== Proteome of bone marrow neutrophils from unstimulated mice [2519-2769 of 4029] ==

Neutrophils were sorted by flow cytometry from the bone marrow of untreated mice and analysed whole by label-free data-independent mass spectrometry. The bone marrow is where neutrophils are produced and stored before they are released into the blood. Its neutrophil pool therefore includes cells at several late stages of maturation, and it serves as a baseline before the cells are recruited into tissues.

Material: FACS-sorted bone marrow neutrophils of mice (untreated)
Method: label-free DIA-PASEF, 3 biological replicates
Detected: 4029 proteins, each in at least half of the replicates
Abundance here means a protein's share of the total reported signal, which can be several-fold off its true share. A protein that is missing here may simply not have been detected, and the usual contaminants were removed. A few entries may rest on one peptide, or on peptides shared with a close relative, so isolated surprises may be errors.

Platelet-activating factor acetylhydrolase 2, cytoplasmic (Pafah2): 33 ppm; cAMP-regulated phosphoprotein 19 (Arpp19): 33 ppm; Stromal interaction molecule 2 (Stim2): 33 ppm; Pachytene checkpoint protein 2 homolog (Trip13): 33 ppm; Solute carrier family 66 member 3 (Slc66a3): 33 ppm; Metallophosphoesterase 1 (Mppe1): 33 ppm; Protein canopy homolog 4 (Cnpy4): 33 ppm; Protein NipSnap homolog 1 (Nipsnap1): 33 ppm; Transcription factor p65 (Rela): 33 ppm; UDP-glucose 4-epimerase (Gale): 33 ppm; X-ray repair cross-complementing protein 5 (Xrcc5): 33 ppm; Coiled-coil-helix-coiled-coil-helix domain-containing protein 2 (Chchd2): 33 ppm; Exosome complex exonuclease RRP44 (Dis3): 33 ppm; Flavin reductase (NADPH) (Blvrb): 33 ppm; E3 ubiquitin-protein ligase RNF126 (Rnf126): 33 ppm; Parafibromin (Cdc73): 33 ppm.
Histone acetyltransferase type B catalytic subunit (Hat1): 33 ppm; ER membrane protein complex subunit 4 (Emc4): 33 ppm; Vacuolar protein sorting-associated protein 28 homolog (Vps28): 33 ppm; Nucleoplasmin-3 (Npm3): 33 ppm; Tumor protein p63-regulated gene 1-like protein (Tprg1l): 33 ppm; Methylthioribose-1-phosphate isomerase (Mri1): 33 ppm; Microtubule-associated protein RP/EB family member 2 (Mapre2): 33 ppm; Endoplasmic reticulum mannosyl-oligosaccharide 1,2-alpha-mannosidase (Man1b1): 32 ppm; Differentially expressed in FDCP 6 (Def6): 32 ppm; TBC1 domain family member 13 (Tbc1d13): 32 ppm; Peptidyl-prolyl cis-trans isomerase G (Ppig): 32 ppm; Synaptojanin-1 (Synj1): 32 ppm; Transcriptional regulator ATRX (Atrx): 32 ppm; Pre-mRNA 3'-end-processing factor FIP1 (Fip1l1): 32 ppm; RUN and FYVE domain-containing protein 1 (Rufy1): 32 ppm; Protein N-terminal glutamine amidohydrolase (Ntaq1): 32 ppm.
Endothelial differentiation-related factor 1 (Edf1): 32 ppm; Acylamino-acid-releasing enzyme (Apeh): 32 ppm; Peptidyl-prolyl cis-trans isomerase FKBP11 (Fkbp11): 32 ppm; WW domain-binding protein 11 (Wbp11): 32 ppm; Zinc finger CCHC domain-containing protein 8 (Zcchc8): 32 ppm; Pleiotropic regulator 1 (Plrg1): 32 ppm; THO complex subunit 3 (Thoc3): 32 ppm; Renin receptor (Atp6ap2): 32 ppm; Protein transport protein Sec16A (Sec16a): 32 ppm; BAG family molecular chaperone regulator 1 (Bag1): 32 ppm; Calcium/calmodulin-dependent protein kinase type 1D (Camk1d): 32 ppm; Tubulin alpha chain-like 3 (Tubal3): 32 ppm; Zinc finger protein 22 (Znf22): 32 ppm; Protein furry homolog (Fry): 32 ppm; Inositol polyphosphate-4-phosphatase type I A (Inpp4a): 32 ppm; Glutaryl-CoA dehydrogenase, mitochondrial (Gcdh): 32 ppm, found in 2 of 3.
E3 ubiquitin-protein ligase MYLIP (Mylip): 32 ppm, found in 2 of 3; Ribosomal protein S6 kinase alpha-5 (Rps6ka5): 32 ppm; Golgi-associated PDZ and coiled-coil motif-containing protein (Gopc): 32 ppm; Serine/threonine-protein kinase LMTK1 (Aatk): 32 ppm; Phosphorylase b kinase regulatory subunit alpha, liver isoform (Phka2): 32 ppm; Phospholipid scramblase 1 (Plscr1): 32 ppm; Succinate--CoA ligase [GDP-forming] subunit beta, mitochondrial (Suclg2): 32 ppm; Prominin-1 (Prom1): 32 ppm; Cerebral cavernous malformations protein 2 homolog (Ccm2): 32 ppm; L-selectin (Sell): 32 ppm; Phosphoserine aminotransferase (Psat1): 32 ppm; Ras and Rab interactor 3 (Rin3): 32 ppm; ER membrane protein complex subunit 2 (Emc2): 32 ppm; Ribosomal L1 domain-containing protein 1 (Rsl1d1): 32 ppm; Calcium uptake protein 1, mitochondrial (Micu1): 32 ppm; Melanoma inhibitory activity protein 2 (Mia2): 32 ppm.
3-hydroxyisobutyrate dehydrogenase, mitochondrial (Hibadh): 32 ppm; Neuroplastin (Nptn): 32 ppm; GMP reductase 2 (Gmpr2): 32 ppm; Phosphorylase b kinase gamma catalytic chain, liver/testis isoform (Phkg2): 31 ppm; E3 ubiquitin-protein ligase AMFR (Amfr): 31 ppm; Adenosine 5'-monophosphoramidase HINT2 (Hint2): 31 ppm; Set1/Ash2 histone methyltransferase complex subunit ASH2 (Ash2l): 31 ppm; Interferon-inducible double-stranded RNA-dependent protein kinase activator A (Prkra): 31 ppm; Hydroxyacylglutathione hydrolase, mitochondrial (Hagh): 31 ppm; Acyl-coenzyme A thioesterase 2, mitochondrial (Acot2): 31 ppm; Vacuolar protein sorting-associated protein 4A (Vps4a): 31 ppm; Ubiquitin-conjugating enzyme E2 A (Ube2a): 31 ppm; Macrosialin (Cd68): 31 ppm; Epiplakin (Eppk1): 31 ppm; Transcriptional repressor p66-beta (Gatad2b): 31 ppm; Transcription and mRNA export factor ENY2 (Eny2): 31 ppm.
Small ribosomal subunit protein uS14 (Rps29): 31 ppm; Dehydrogenase/reductase SDR family member 4 (Dhrs4): 31 ppm; Transmembrane channel-like protein 6 (Tmc6): 31 ppm; Coiled-coil domain-containing protein 124 (Ccdc124): 31 ppm; Stathmin-2 (Stmn2): 31 ppm; Protein archease (Zbtb8os): 31 ppm; Ubiquitin-conjugating enzyme E2 B (Ube2b): 31 ppm; Protein adenylyltransferase SelO, mitochondrial (Selenoo): 31 ppm; DNA ligase 3 (Lig3): 31 ppm; Alpha/beta hydrolase domain-containing protein 17B (Abhd17b): 31 ppm; Glutamine synthetase (Glul): 31 ppm; Prenylcysteine oxidase 1-like (Pcyox1l): 31 ppm; Histone deacetylase complex subunit SAP130 (Sap130): 31 ppm; Centrosomal protein of 170 kDa (Cep170): 31 ppm; Anion exchange protein 2 (Slc4a2): 31 ppm; Leucine-rich repeat and calponin homology domain-containing protein 1 (Lrch1): 31 ppm.
Sarcolemmal membrane-associated protein (Slmap): 31 ppm; Dual specificity mitogen-activated protein kinase kinase 2 (Map2k2): 31 ppm; N-acetylglucosamine-6-phosphate deacetylase (Amdhd2): 30 ppm; Tudor domain-containing protein 7 (Tdrd7): 30 ppm; Zinc finger protein 830 (Znf830): 30 ppm; Ribosome maturation protein SBDS (Sbds): 30 ppm; Bifunctional UDP-N-acetylglucosamine 2-epimerase/N-acetylmannosamine kinase (Gne): 30 ppm; Leucine-rich repeat-containing protein 40 (Lrrc40): 30 ppm; Protein lin-7 homolog C (Lin7c): 30 ppm; Erbin (Erbin): 30 ppm; NADH dehydrogenase [ubiquinone] 1 alpha subcomplex subunit 10, mitochondrial (Ndufa10): 30 ppm; Caveolin-1 (Cav1): 30 ppm; Vacuolar protein sorting-associated protein 33B (Vps33b): 30 ppm; Transcription elongation factor SPT4-A (Supt4h1a/Supt4h1b): 30 ppm; Solute carrier family 2, facilitated glucose transporter member 1 (Slc2a1): 30 ppm; FHF complex subunit HOOK interacting protein 2A (Fhip2a): 30 ppm.
Bifunctional coenzyme A synthase (Coasy): 30 ppm; Protein FAM98A (Fam98a): 30 ppm; Ribonucleoside-diphosphate reductase subunit M2 (Rrm2): 30 ppm; Eukaryotic translation initiation factor 4 gamma 3 (Eif4g3): 30 ppm; Diacylglycerol kinase gamma (Dgkg): 30 ppm; Golgi phosphoprotein 3 (Golph3): 30 ppm; Ubiquitin-conjugating enzyme E2 Z (Ube2z): 30 ppm, found in 2 of 3; Cohesin subunit SA-1 (Stag1): 30 ppm; Acyloxyacyl hydrolase (Aoah): 30 ppm; POU domain, class 2, transcription factor 1 (Pou2f1): 30 ppm; Mitochondrial import inner membrane translocase subunit TIM44 (Timm44): 30 ppm; Cap-specific mRNA (nucleoside-2'-O-)-methyltransferase 1 (Cmtr1): 30 ppm; Growth arrest-specific protein 7 (Gas7): 30 ppm; 26S proteasome non-ATPase regulatory subunit 10 (Psmd10): 30 ppm; Tricarboxylate transport protein, mitochondrial (Slc25a1): 30 ppm; Thioredoxin-related transmembrane protein 2 (Tmx2): 30 ppm.
Translocation protein SEC63 homolog (Sec63): 30 ppm; Fibrinogen gamma chain (Fgg): 30 ppm; GPI-anchor transamidase component PIGT (Pigt): 30 ppm; Exocyst complex component 7 (Exoc7): 30 ppm; Nipped-B-like protein (Nipbl): 30 ppm; NADH-ubiquinone oxidoreductase chain 4 (Mtnd4): 30 ppm; Dynamin-like GTPase OPA1, mitochondrial (Opa1): 30 ppm; Maspardin (Spg21): 30 ppm; Calcium and integrin-binding protein 1 (Cib1): 30 ppm; Probable E3 ubiquitin-protein ligase HERC4 (Herc4): 30 ppm; Phosphoribosyl pyrophosphate synthase-associated protein 2 (Prpsap2): 30 ppm; LanC-like protein 2 (Lancl2): 30 ppm; Formin-binding protein 4 (Fnbp4): 30 ppm; Pyridoxine-5'-phosphate oxidase (Pnpo): 29 ppm; Latexin (Lxn): 29 ppm; Xaa-Pro dipeptidase (Pepd): 29 ppm.
Phosphoinositide 3-kinase adapter protein 1 (Pik3ap1): 29 ppm; Oxysterol-binding protein-related protein 11 (Osbpl11): 29 ppm; Glycylpeptide N-tetradecanoyltransferase 1 (Nmt1): 29 ppm; Vacuolar protein sorting-associated protein 26C (Vps26c): 29 ppm; Chondroitin sulfate N-acetylgalactosaminyltransferase 2 (Csgalnact2): 29 ppm; E3 ubiquitin-protein ligase CHIP (Stub1): 29 ppm; DDB1- and CUL4-associated factor 7 (Dcaf7): 29 ppm; Ribosomal protein S6 kinase alpha-4 (Rps6ka4): 29 ppm; RNA-binding motif, single-stranded-interacting protein 1 (Rbms1): 29 ppm; SLAIN motif-containing protein 2 (Slain2): 29 ppm; Eosinophil peroxidase (Epx): 29 ppm; Short/branched chain specific acyl-CoA dehydrogenase, mitochondrial (Acadsb): 29 ppm; Acetyl-coenzyme A synthetase, cytoplasmic (Acss2): 29 ppm, found in 2 of 3; Disintegrin and metalloproteinase domain-containing protein 17 (Adam17): 29 ppm; Rho-associated protein kinase 2 (Rock2): 29 ppm; RNA polymerase-associated protein CTR9 homolog (Ctr9): 29 ppm.
Spliceosome-associated protein CWC27 homolog (Cwc27): 29 ppm; NADH dehydrogenase [ubiquinone] 1 alpha subcomplex subunit 11 (Ndufa11): 29 ppm; Selenocysteine-specific elongation factor (Eefsec): 29 ppm; Frataxin, mitochondrial (Fxn): 29 ppm; Cullin-5 (Cul5): 29 ppm; NADH dehydrogenase [ubiquinone] iron-sulfur protein 5 (Ndufs5): 29 ppm; Carbonic anhydrase 2 (Ca2): 29 ppm; Phostensin (Ppp1r18): 29 ppm; Proto-oncogene c-Rel (Rel): 29 ppm; Large ribosomal subunit protein eL42 (Rpl36a): 29 ppm; NADH dehydrogenase [ubiquinone] 1 beta subcomplex subunit 6 (Ndufb6): 29 ppm; Nucleolar protein 9 (Nop9): 29 ppm; Dual specificity mitogen-activated protein kinase kinase 6 (Map2k6): 28 ppm; Ubiquitin-like FUBI-ribosomal protein eS30 fusion protein (Fau): 28 ppm; Protein wntless homolog (Wls): 28 ppm; Enoyl-CoA delta isomerase 2 (Eci2): 28 ppm.
Nucleoredoxin (Nxn): 28 ppm; Pleckstrin homology-like domain family B member 1 (Phldb1): 28 ppm; Conserved oligomeric Golgi complex subunit 2 (Cog2): 28 ppm; Ras-related protein Rab-9A (Rab9a): 28 ppm; Nucleoporin p58/p45 (Nup58): 28 ppm; PHD finger protein 10 (Phf10): 28 ppm; Rab3 GTPase-activating protein catalytic subunit (Rab3gap1): 28 ppm; Protein FAM32A (Fam32a): 28 ppm; Fructose-1,6-bisphosphatase 1 (Fbp1): 28 ppm, found in 2 of 3; Glutathione S-transferase LANCL1 (Lancl1): 28 ppm; Glutathione hydrolase 5 proenzyme (Ggt5): 28 ppm; ATP-binding cassette sub-family F member 2 (Abcf2): 28 ppm; Nischarin (Nisch): 28 ppm; Pumilio homolog 2 (Pum2): 28 ppm; ER membrane protein complex subunit 3 (Emc3): 28 ppm; Endoplasmic reticulum membrane protein complex subunit 7 (Emc7): 28 ppm.
Mitochondrial pyruvate carrier 1 (Mpc1): 28 ppm; ATP synthase F(0) complex subunit j, mitochondrial (Atp5mj): 28 ppm; ATP-dependent zinc metalloprotease YME1L1 (Yme1l1): 28 ppm; Retinol dehydrogenase 11 (Rdh11): 28 ppm; Polycomb protein EED (Eed): 28 ppm; Diacylglycerol lipase-beta (Daglb): 28 ppm; Synapse-associated protein 1 (Syap1): 28 ppm; Serine/threonine-protein kinase N2 (Pkn2): 28 ppm; Nuclear cap-binding protein subunit 2 (Ncbp2): 28 ppm; Galactose mutarotase (Galm): 28 ppm; 2-phosphoxylose phosphatase 1 (Pxylp1): 28 ppm; La-related protein 4 (Larp4): 28 ppm; N-acetylglucosamine-6-sulfatase (Gns): 28 ppm; Torsin-1A-interacting protein 2 (Tor1aip2): 28 ppm; Lysosomal acid glucosylceramidase (Gba1): 28 ppm; tRNA N6-adenosine threonylcarbamoyltransferase (Osgep): 28 ppm.
Trafficking protein particle complex subunit 9 (Trappc9): 28 ppm; 2-acylglycerol O-acyltransferase 2 (Mogat2): 28 ppm; CDKN2A-interacting protein (Cdkn2aip): 28 ppm; ICOS ligand (Icoslg): 28 ppm; Selenocysteine lyase (Scly): 28 ppm; MMS19 nucleotide excision repair protein homolog (Mms19): 28 ppm; Serine palmitoyltransferase 2 (Sptlc2): 28 ppm; Coagulation factor XIII A chain (F13a1): 28 ppm; Endophilin-B2 (Sh3glb2): 28 ppm; Aldehyde dehydrogenase X, mitochondrial (Aldh1b1): 28 ppm; Ubiquitin-conjugating enzyme E2 D1 (Ube2d1): 28 ppm; DNA mismatch repair protein Msh2 (Msh2): 28 ppm; Serine/threonine-protein kinase Nek7 (Nek7): 28 ppm; WD repeat-containing protein 91 (Wdr91): 28 ppm; Cyclin-dependent kinase 5 (Cdk5): 28 ppm; TraB domain-containing protein (Trabd): 28 ppm.
Neurogenic locus notch homolog protein 2 (Notch2): 28 ppm; TIP41-like protein (Tiprl): 28 ppm; NADH dehydrogenase [ubiquinone] iron-sulfur protein 6, mitochondrial (Ndufs6): 28 ppm; EMILIN-1 (Emilin1): 28 ppm; High mobility group protein HMG-I/HMG-Y (Hmga1): 28 ppm; Guanylate kinase (Guk1): 28 ppm; SID1 transmembrane family member 2 (Sidt2): 28 ppm; Xylosyltransferase 1 (Xylt1): 28 ppm; Exocyst complex component 1 (Exoc1): 27 ppm; Spermine synthase (Sms): 27 ppm; Cyclin-dependent kinase 13 (Cdk13): 27 ppm; Heat shock protein 105 kDa (Hsph1): 27 ppm; Nucleoporin NUP35 (Nup35): 27 ppm; Heat shock 70 kDa protein 14 (Hspa14): 27 ppm; E3 ubiquitin-protein ligase RNF13 (Rnf13): 27 ppm; Anaphase-promoting complex subunit 4 (Anapc4): 27 ppm.
Trem-like transcript 1 protein (Treml1): 27 ppm; Ceruloplasmin (Cp): 27 ppm; Amine oxidase [flavin-containing] A (Maoa): 27 ppm; Zinc finger Ran-binding domain-containing protein 2 (Zranb2): 27 ppm; RNA-binding protein FXR2 (Fxr2): 27 ppm; WASH complex subunit 4 (Washc4): 27 ppm; ATP-dependent clpX-like chaperone, mitochondrial (Clpx): 27 ppm; NADH dehydrogenase [ubiquinone] 1 beta subcomplex subunit 9 (Ndufb9): 27 ppm; Myb-binding protein 1A (Mybbp1a): 27 ppm; Eukaryotic translation initiation factor 4B (Eif4b): 27 ppm; Succinate dehydrogenase cytochrome b560 subunit, mitochondrial (Sdhc): 27 ppm.